Title: ORF3a protein (3a), Severe acute respiratory syndrome coronavirus

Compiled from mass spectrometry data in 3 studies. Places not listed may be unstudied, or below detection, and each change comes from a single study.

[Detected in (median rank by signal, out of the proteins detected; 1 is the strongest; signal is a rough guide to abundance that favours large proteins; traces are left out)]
A549-ACE2 cells (Homo sapiens with Severe acute respiratory syndrome-related coronavirus) — no. 1500 of 4800 (1 study)
bronchial epithelial cells (Homo sapiens with Severe acute respiratory syndrome-related coronavirus) — no. 2400 of 5400 (1 study)

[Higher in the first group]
SARS-CoV infection (24 h) vs mock [human Huh7 hepatoma cells]: 4.8-fold (n=3)
SARS-CoV infection (48 h) vs mock [human Huh7 hepatoma cells]: 7.3-fold (n=3)

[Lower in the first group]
tubercidin vs DMSO, SARS-CoV infected [human A549-ACE2 cells]: quantified only in SARS-CoV DMSO (n=4)

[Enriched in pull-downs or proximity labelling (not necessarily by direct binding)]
HA-SARS-CoV ORF3a pull-down vs control pull-down [anti-HA pull-downs from human A549 cells expressing HA-tagged viral proteins]: 1000-fold (n=4)